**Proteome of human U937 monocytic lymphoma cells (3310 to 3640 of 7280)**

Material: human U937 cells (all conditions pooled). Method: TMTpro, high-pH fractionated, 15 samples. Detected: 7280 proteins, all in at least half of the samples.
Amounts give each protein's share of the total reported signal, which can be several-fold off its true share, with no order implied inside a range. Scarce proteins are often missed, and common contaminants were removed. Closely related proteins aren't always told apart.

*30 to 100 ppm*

| gene name | description |
| --- | --- |
| AAMP | Angio-associated migratory cell protein |
| ABCB10 | ATP-binding cassette sub-family B member 10, mitochondrial |
| ACADSB | Short/branched chain specific acyl-CoA dehydrogenase, mitochondrial |
| ACBD5 | Acyl-CoA-binding domain-containing protein 5 |
| ACTR8 | Actin-related protein 8 |
| ADD2 | Beta-adducin |
| ADO | 2-aminoethanethiol dioxygenase |
| AGPAT3 | 1-acyl-sn-glycerol-3-phosphate acyltransferase gamma |
| AK4 | Adenylate kinase 4, mitochondrial |
| AK6 | Adenylate kinase isoenzyme 6 |
| ALCAM | CD166 antigen |
| ALOX5AP | Arachidonate 5-lipoxygenase-activating protein |
| ANKRD27 | Ankyrin repeat domain-containing protein 27 |
| ANKS1A | Ankyrin repeat and SAM domain-containing protein 1A |
| AP1G1 | AP-1 complex subunit gamma-1 |
| AP2S1 | AP-2 complex subunit sigma |
| APIP | Methylthioribulose-1-phosphate dehydratase |
| ARF5 | ADP-ribosylation factor 5 |
| ARFIP2 | Arfaptin-2 |
| ARHGAP11A | Rho GTPase-activating protein 11A |
| ARL8B | ADP-ribosylation factor-like protein 8B |
| ASAP1 | Arf-GAP with SH3 domain, ANK repeat and PH domain-containing protein 1 |
| ATP5MG | ATP synthase F(0) complex subunit g, mitochondrial |
| ATP6V0A2 | V-type proton ATPase 116 kDa subunit a 2 |
| ATP8B4 | Probable phospholipid-transporting ATPase IM |
| AURKA | Aurora kinase A |
| AVL9 | Late secretory pathway protein AVL9 homolog |
| BACC1 | BPTF-associated chromatin complex component 1 |
| BACH1 | Transcription regulator protein BACH1 |
| BMP2K | BMP-2-inducible protein kinase |
| BRAP | BRCA1-associated protein |
| BRCC3 | Lys-63-specific deubiquitinase BRCC36 |
| BRPF1 | Peregrin |
| C11orf54 | Ester hydrolase C11orf54 |
| C17orf75 | Protein Njmu-R1 |
| CBX2 | Chromobox protein homolog 2 |
| CD151 | CD151 antigen |
| CD2AP | CD2-associated protein |
| CD74 | HLA class II histocompatibility antigen gamma chain |
| CDC37L1 | Hsp90 co-chaperone Cdc37-like 1 |
| CDK4 | Cyclin-dependent kinase 4 |
| CDK7 | Cyclin-dependent kinase 7 |
| CENPE | Centromere-associated protein E |
| CENPH | Centromere protein H |
| CFL2 | Cofilin-2 |
| CHCHD4 | Mitochondrial intermembrane space import and assembly protein 40 |
| CHMP1B | Charged multivesicular body protein 1b |
| CHMP5 | Charged multivesicular body protein 5 |
| CHUK | Inhibitor of nuclear factor kappa-B kinase subunit alpha |
| CIAO2A | Cytosolic iron-sulfur assembly component 2A |
| CLEC11A | C-type lectin domain family 11 member A |
| CLEC2B | C-type lectin domain family 2 member B |
| CLK3 | Dual specificity protein kinase CLK3 |
| CMC2 | COX assembly mitochondrial protein 2 homolog |
| COA6 | Cytochrome c oxidase assembly factor 6 homolog |
| COG2 | Conserved oligomeric Golgi complex subunit 2 |
| COPE | Coatomer subunit epsilon |
| COQ8A | Atypical kinase COQ8A, mitochondrial |
| COX17 | Cytochrome c oxidase copper chaperone |
| CPPED1 | Serine/threonine-protein phosphatase CPPED1 |
| CPVL | Probable serine carboxypeptidase CPVL |
| CSTF2 | Cleavage stimulation factor subunit 2 |
| DAGLB | Diacylglycerol lipase-beta |
| DAZAP1 | DAZ-associated protein 1 |
| DDX31 | ATP-dependent DNA helicase DDX31 |
| DDX51 | ATP-dependent RNA helicase DDX51 |
| DHX57 | Putative ATP-dependent RNA helicase DHX57 |
| DIS3L2 | DIS3-like exonuclease 2 |
| DNTTIP1 | Deoxynucleotidyltransferase terminal-interacting protein 1 |
| DPP7 | Dipeptidyl peptidase 2 |
| DYNLL2 | Dynein light chain 2, cytoplasmic |
| DYRK1A | Dual specificity tyrosine-phosphorylation-regulated kinase 1A |
| EIF2AK4 | eIF-2-alpha kinase GCN2 |
| EIF2D | Eukaryotic translation initiation factor 2D |
| ENAH | Protein enabled homolog |
| ERCC3 | General transcription and DNA repair factor IIH helicase/translocase subunit XPB |
| ERLEC1 | Endoplasmic reticulum lectin 1 |
| EXOC3 | Exocyst complex component 3 |
| FAAH | Fatty-acid amide hydrolase 1 |
| FADS1 | Acyl-CoA (8-3)-desaturase |
| FASTKD2 | FAST kinase domain-containing protein 2, mitochondrial |
| FCF1 | rRNA-processing protein FCF1 homolog |
| FERMT1 | Fermitin family homolog 1 |
| FGD4 | FYVE, RhoGEF and PH domain-containing protein 4 |
| FLAD1 | FAD synthase |
| FTH1 | Ferritin heavy chain |
| FUNDC2 | FUN14 domain-containing protein 2 |
| FYCO1 | FYVE and coiled-coil domain-containing protein 1 |
| GABARAPL2 | Gamma-aminobutyric acid receptor-associated protein-like 2 |
| GALM | Galactose mutarotase |
| GALNT7 | N-acetylgalactosaminyltransferase 7 |
| GBP5 | Guanylate-binding protein 5 |
| GCC1 | GRIP and coiled-coil domain-containing protein 1 |
| GDAP2 | Ganglioside-induced differentiation-associated protein 2 |
| GET4 | Golgi to ER traffic protein 4 homolog |
| GFM2 | Ribosome-releasing factor 2, mitochondrial |
| GFUS | GDP-L-fucose synthase |
| GGA3 | ADP-ribosylation factor-binding protein GGA3 |
| GGT1 | Glutathione hydrolase 1 proenzyme |
| GLIPR2 | Golgi-associated plant pathogenesis-related protein 1 |
| GLUL | Glutamine synthetase |
| GNAQ | Guanine nucleotide-binding protein G(q) subunit alpha |
| GPAA1 | GPI-anchor transamidase component GPAA1 |
| GPCPD1 | Glycerophosphocholine phosphodiesterase GPCPD1 |
| GTF2A2 | Transcription initiation factor IIA subunit 2 |
| GTF3A | Transcription factor IIIA |
| GUF1 | Translation factor GUF1, mitochondrial |
| HAGH | Hydroxyacylglutathione hydrolase, mitochondrial |
| HECTD3 | E3 ubiquitin-protein ligase HECTD3 |
| HMCES | Abasic site processing protein HMCES |
| HPS3 | BLOC-2 complex member HPS3 |
| HPS6 | BLOC-2 complex member HPS6 |
| HSD17B12 | Very-long-chain 3-oxoacyl-CoA reductase |
| ICAM3 | Intercellular adhesion molecule 3 |
| IKBKB | Inhibitor of nuclear factor kappa-B kinase subunit beta |
| IMPA2 | Inositol monophosphatase 2 |
| INO80 | Chromatin-remodeling ATPase INO80 |
| INTS11 | Integrator complex subunit 11 |
| INTS5 | Integrator complex subunit 5 |
| INTS8 | Integrator complex subunit 8 |
| INTS9 | Integrator complex subunit 9 |
| IRAK3 | Interleukin-1 receptor-associated kinase 3 |
| ISCA2 | Iron-sulfur cluster assembly 2 homolog, mitochondrial |
| ISCU | Iron-sulfur cluster assembly enzyme ISCU |
| JCAD | Junctional cadherin 5-associated protein |
| KATNA1 | Katanin p60 ATPase-containing subunit A1 |
| KDM4A | Lysine-specific demethylase 4A |
| KDM4B | Lysine-specific demethylase 4B |
| KGD4 | Alpha-ketoglutarate dehydrogenase component 4 |
| KIAA2013 | Uncharacterized protein KIAA2013 |
| KLC4 | Kinesin light chain 4 |
| KLHDC4 | Kelch domain-containing protein 4 |
| LDLR | Low-density lipoprotein receptor |
| LHPP | Phospholysine phosphohistidine inorganic pyrophosphate phosphatase |
| LIAS | Lipoyl synthase, mitochondrial |
| LLGL1 | Lethal(2) giant larvae protein homolog 1 |
| LMAN2L | VIP36-like protein |
| LPCAT3 | Lysophospholipid acyltransferase 5 |
| LPP | Lipoma-preferred partner |
| LRCH4 | Leucine-rich repeat and calponin homology domain-containing protein 4 |
| LRRC8D | Volume-regulated anion channel subunit LRRC8D |
| LSM4 | U6 snRNA-associated Sm-like protein LSm4 |
| LUC7L | Putative RNA-binding protein Luc7-like 1 |
| MAK16 | Protein MAK16 homolog |
| MAN1B1 | Endoplasmic reticulum mannosyl-oligosaccharide 1,2-alpha-mannosidase |
| MAN2C1 | Alpha-mannosidase 2C1 |
| MAP2K3 | Dual specificity mitogen-activated protein kinase kinase 3 |
| MAP2K4 | Dual specificity mitogen-activated protein kinase kinase 4 |
| MAP2K6 | Dual specificity mitogen-activated protein kinase kinase 6 |
| MAPK8 | Mitogen-activated protein kinase 8 |
| MBLAC2 | Acyl-coenzyme A thioesterase MBLAC2 |
| MED30 | Mediator of RNA polymerase II transcription subunit 30 |
| MED8 | Mediator of RNA polymerase II transcription subunit 8 |
| MEN1 | Menin |
| METTL13 | eEF1A lysine and N-terminal methyltransferase |
| MFSD10 | Major facilitator superfamily domain-containing protein 10 |
| MGST1 | Microsomal glutathione S-transferase 1 |
| MIEF1 | Mitochondrial dynamics protein MIEF1 |
| MIEN1 | Migration and invasion enhancer 1 |
| MKLN1 | Muskelin |
| MMAB | Corrinoid adenosyltransferase MMAB |
| MORC2 | ATPase MORC2 |
| MOSPD2 | Motile sperm domain-containing protein 2 |
| MPG | DNA-3-methyladenine glycosylase |
| MPP1 | 55 kDa erythrocyte membrane protein |
| MRM3 | rRNA methyltransferase 3, mitochondrial |
| MRPL13 | Large ribosomal subunit protein uL13m |
| MRPL17 | Large ribosomal subunit protein bL17m |
| MRPL2 | Large ribosomal subunit protein uL2m |
| MRPL46 | Large ribosomal subunit protein mL46 |
| MRPS16 | Small ribosomal subunit protein bS16m |
| MRPS23 | Small ribosomal subunit protein mS23 |
| MRPS35 | Small ribosomal subunit protein mS35 |
| MTIF2 | Translation initiation factor IF-2, mitochondrial |
| MVD | Diphosphomevalonate decarboxylase |
| MYD88 | Myeloid differentiation primary response protein MyD88 |
| NADSYN1 | Glutamine-dependent NAD(+) synthetase |
| NCOA3 | Nuclear receptor coactivator 3 |
| NCSTN | Nicastrin |
| NDRG3 | Protein NDRG3 |
| NDUFA12 | NADH dehydrogenase [ubiquinone] 1 alpha subcomplex subunit 12 |
| NDUFA3 | NADH dehydrogenase [ubiquinone] 1 alpha subcomplex subunit 3 |
| NDUFA8 | NADH dehydrogenase [ubiquinone] 1 alpha subcomplex subunit 8 |
| NDUFC2 | NADH dehydrogenase [ubiquinone] 1 subunit C2 |
| NF2 | Merlin |
| NME2 | Nucleoside diphosphate kinase B |
| NMRAL1 | NmrA-like family domain-containing protein 1 |
| NMT2 | Glycylpeptide N-tetradecanoyltransferase 2 |
| NOA1 | Nitric oxide-associated protein 1 |
| NOTCH2 | Neurogenic locus notch homolog protein 2 |
| NPM3 | Nucleoplasmin-3 |
| NSMAF | Protein FAN |
| NUB1 | NEDD8 ultimate buster 1 |
| NUDCD2 | NudC domain-containing protein 2 |
| NUP43 | Nucleoporin Nup43 |
| ODF2 | Outer dense fiber protein 2 |
| OSBPL9 | Oxysterol-binding protein-related protein 9 |
| PAFAH1B2 | Platelet-activating factor acetylhydrolase IB subunit alpha2 |
| PAK1 | Serine/threonine-protein kinase PAK 1 |
| PARP10 | Protein mono-ADP-ribosyltransferase PARP10 |
| PDE4DIP | Myomegalin |
| PDK3 | [Pyruvate dehydrogenase (acetyl-transferring)] kinase isozyme 3, mitochondrial |
| PDLIM7 | PDZ and LIM domain protein 7 |
| PHF20L1 | PHD finger protein 20-like protein 1 |
| PI4K2B | Phosphatidylinositol 4-kinase type 2-beta |
| PIBF1 | Progesterone-induced-blocking factor 1 |
| PIK3C2A | Phosphatidylinositol 4-phosphate 3-kinase C2 domain-containing subunit alpha |
| PIK3CB | Phosphatidylinositol 4,5-bisphosphate 3-kinase catalytic subunit beta isoform |
| PIK3R2 | Phosphatidylinositol 3-kinase regulatory subunit beta |
| PMS1 | PMS1 protein homolog 1 |
| POFUT1 | GDP-fucose protein O-fucosyltransferase 1 |
| POLB | DNA polymerase beta |
| POLR3E | DNA-directed RNA polymerase III subunit RPC5 |
| PPIL3 | Peptidyl-prolyl cis-trans isomerase-like 3 |
| PPP1CA | Serine/threonine-protein phosphatase PP1-alpha catalytic subunit |
| PREPL | Prolyl endopeptidase-like |
| PRKCI | Protein kinase C iota type |
| PSMB10 | Proteasome subunit beta type-10 |
| PSMB9 | Proteasome subunit beta type-9 |
| PTPRA | Receptor-type tyrosine-protein phosphatase alpha |
| PUM2 | Pumilio homolog 2 |
| PURA | Transcriptional activator protein Pur-alpha |
| QNG1 | Queuosine 5'-phosphate N-glycosylase/hydrolase |
| QPCTL | Glutaminyl-peptide cyclotransferase-like protein |
| QSOX2 | Sulfhydryl oxidase 2 |
| RAB33A | Ras-related protein Rab-33A |
| RAB5IF | GEL complex subunit OPTI |
| RABL3 | Rab-like protein 3 |
| RAD51AP1 | RAD51-associated protein 1 |
| RAD54B | DNA repair and recombination protein RAD54B |
| RASA3 | Ras GTPase-activating protein 3 |
| RBIS | Ribosomal biogenesis factor |
| RBM33 | RNA-binding protein 33 |
| RBM7 | RNA-binding protein 7 |
| RBMS1 | RNA-binding motif, single-stranded-interacting protein 1 |
| REL | Proto-oncogene c-Rel |
| RIGI | Antiviral innate immune response receptor RIG-I |
| RIMOC1 | RAB7A-interacting MON1-CCZ1 complex subunit 1 |
| RIOK1 | Serine/threonine-protein kinase RIO1 |
| RMDN3 | Regulator of microtubule dynamics protein 3 |
| RNF114 | E3 ubiquitin-protein ligase RNF114 |
| RNF2 | E3 ubiquitin-protein ligase RING2 |
| RNPS1 | RNA-binding protein with serine-rich domain 1 |
| RRP36 | Ribosomal RNA processing protein 36 homolog |
| RSRC2 | Arginine/serine-rich coiled-coil protein 2 |
| RWDD1 | RWD domain-containing protein 1 |
| SCARB1 | Scavenger receptor class B member 1 |
| SCLY | Selenocysteine lyase |
| SCML2 | Sex comb on midleg-like protein 2 |
| SCO1 | Protein SCO1 homolog, mitochondrial |
| SCRN2 | Secernin-2 |
| SDF2L1 | Stromal cell-derived factor 2-like protein 1 |
| SELENOO | Protein adenylyltransferase SelO, mitochondrial |
| SEPHS1 | Selenide, water dikinase 1 |
| SH3GLB2 | Endophilin-B2 |
| SHOC2 | Leucine-rich repeat protein SHOC-2 |
| SIRT2 | NAD-dependent protein deacetylase sirtuin-2 |
| SIRT6 | NAD-dependent protein deacylase sirtuin-6 |
| SKP2 | S-phase kinase-associated protein 2 |
| SLC39A10 | Zinc transporter ZIP10 |
| SLC7A1 | High affinity cationic amino acid transporter 1 |
| SLX9 | Ribosome biogenesis protein SLX9 homolog |
| SMG7 | Nonsense-mediated mRNA decay factor SMG7 |
| SMN1 | Survival motor neuron protein |
| SPR | Sepiapterin reductase |
| SRP19 | Signal recognition particle 19 kDa protein |
| SRSF2 | Serine/arginine-rich splicing factor 2 |
| SSNA1 | Microtubule nucleation factor SSNA1 |
| SSR3 | Translocon-associated protein subunit gamma |
| SSR4 | Translocon-associated protein subunit delta |
| STK24 | Serine/threonine-protein kinase 24 |
| STK38 | Serine/threonine-protein kinase 38 |
| STRN3 | Striatin-3 |
| STX4 | Syntaxin-4 |
| SYNJ1 | Synaptojanin-1 |
| TBC1D10B | TBC1 domain family member 10B |
| TBC1D23 | TBC1 domain family member 23 |
| TBP | TATA-box-binding protein |
| TELO2 | Telomere length regulation protein TEL2 homolog |
| TEX2 | Testis-expressed protein 2 |
| TFB2M | Dimethyladenosine transferase 2, mitochondrial |
| TGS1 | Trimethylguanosine synthase |
| TIMM21 | Mitochondrial import inner membrane translocase subunit Tim21 |
| TJP2 | Tight junction protein 2 |
| TK1 | Thymidine kinase, cytosolic |
| TMA7 | Translation machinery-associated protein 7 |
| TMEM126A | Transmembrane protein 126A |
| TMEM30A | Cell cycle control protein 50A |
| TMOD2 | Tropomodulin-2 |
| TMSB10 | Thymosin beta-10 |
| TNPO2 | Transportin-2 |
| TRAPPC10 | Trafficking protein particle complex subunit 10 |
| TRAPPC4 | Trafficking protein particle complex subunit 4 |
| TRIM26 | Tripartite motif-containing protein 26 |
| TRMT112 | Multifunctional methyltransferase subunit TRM112-like protein |
| TSPO | Translocator protein |
| TXNDC9 | Thioredoxin domain-containing protein 9 |
| UAP1L1 | UDP-N-acetylhexosamine pyrophosphorylase-like protein 1 |
| UBA7 | Ubiquitin-like modifier-activating enzyme 7 |
| UBAC1 | Ubiquitin-associated domain-containing protein 1 |
| UBE2E1 | Ubiquitin-conjugating enzyme E2 E1 |
| UBE2L3 | Ubiquitin-conjugating enzyme E2 L3 |
| UBE2S | Ubiquitin-conjugating enzyme E2 S |
| UBE2T | Ubiquitin-conjugating enzyme E2 T |
| UBE2Z | Ubiquitin-conjugating enzyme E2 Z |
| UBFD1 | Ubiquitin domain-containing protein UBFD1 |
| UBL5 | Ubiquitin-like protein 5 |
| UBP1 | Upstream-binding protein 1 |
| UCK2 | Uridine-cytidine kinase 2 |
| UCKL1 | Uridine-cytidine kinase-like 1 |
| UIMC1 | BRCA1-A complex subunit RAP80 |
| USP1 | Ubiquitin carboxyl-terminal hydrolase 1 |
| USP34 | Ubiquitin carboxyl-terminal hydrolase 34 |
| USP4 | Ubiquitin carboxyl-terminal hydrolase 4 |
| UTP25 | U3 small nucleolar RNA-associated protein 25 homolog |
| VAT1 | Synaptic vesicle membrane protein VAT-1 homolog |
| VPS52 | Vacuolar protein sorting-associated protein 52 homolog |
| WAC | WW domain-containing adapter protein with coiled-coil |
| WDR55 | WD repeat-containing protein 55 |
| WDR91 | WD repeat-containing protein 91 |
| WIPF1 | WAS/WASL-interacting protein family member 1 |
| XPNPEP3 | Xaa-Pro aminopeptidase 3 |
| YES1 | Tyrosine-protein kinase Yes |
| YJU2 | Splicing factor YJU2 |
| ZC3H8 | Zinc finger CCCH domain-containing protein 8 |
| ZCRB1 | Zinc finger CCHC-type and RNA-binding motif-containing protein 1 |
| ZMYND11 | Zinc finger MYND domain-containing protein 11 |
| ZNF280D | Zinc finger protein 280D |
| ZNF574 | Zinc finger protein 574 |
| ZNF800 | Zinc finger protein 800 |
| ZNF830 | Zinc finger protein 830 |